Candida albicans tRNA (adenine(58)-N(1))-methyltransferase catalytic subunit TRM61 (TRM61)

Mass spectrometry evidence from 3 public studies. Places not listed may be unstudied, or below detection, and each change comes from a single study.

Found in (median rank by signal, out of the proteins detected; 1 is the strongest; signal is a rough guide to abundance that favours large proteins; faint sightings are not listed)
• cultured cells | no. 2000 of 3600 (3 studies, 1100 to 2300)

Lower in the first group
• Candida albicans SC5314 cells | Lee medium vs YNB minimal medium | 2.4× (n=4)
• Candida albicans SC5314 cells | Spider medium vs YNB minimal medium | 2.1× (n=4)